Title: BP2841 Short-chain dehydrogenase, Bordetella pertussis

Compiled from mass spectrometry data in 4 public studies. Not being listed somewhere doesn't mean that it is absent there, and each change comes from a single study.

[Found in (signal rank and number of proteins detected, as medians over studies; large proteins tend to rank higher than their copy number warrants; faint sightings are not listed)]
- cultured cells: #220 of 1500 (4 studies, 160 to 320)

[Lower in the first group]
- Bordetella pertussis Tohama I cultured in Steiner-Scholte medium | hfq deletion vs wild type, both in iron-replete medium | 2.4x (n=4)
- Bordetella pertussis Tohama I cultured in Steiner-Scholte medium | iron-depleted vs iron-replete medium, wild type | 4.1x (n=4)
- Bordetella pertussis Tohama I cultured in Steiner-Scholte medium | iron-depleted vs iron-replete medium, hfq mutant | 1.5x (n=4)
- TCA-precipitated culture supernatant of Bordetella pertussis Tohama I grown in Stainer-Scholte medium | JN1 rplN 5'-UTR mutant vs wild type | 1.6x (n=3)